Chlorocebus sabaeus ABCB7, ATP binding cassette subfamily B member 7 [A0A0D9RET1]

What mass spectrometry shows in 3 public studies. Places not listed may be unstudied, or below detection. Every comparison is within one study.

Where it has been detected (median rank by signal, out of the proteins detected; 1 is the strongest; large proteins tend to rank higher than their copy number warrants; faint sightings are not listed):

  Vero E6 cells (Chlorocebus sabaeus with Severe acute respiratory syndrome coronavirus 2)	#3100 of 5300 (2 studies, 2900 to 3300)
  COS-7 cells	#3900 of 7900 (1 study)
  Vero E6 cells	#3500 of 6100 (1 study)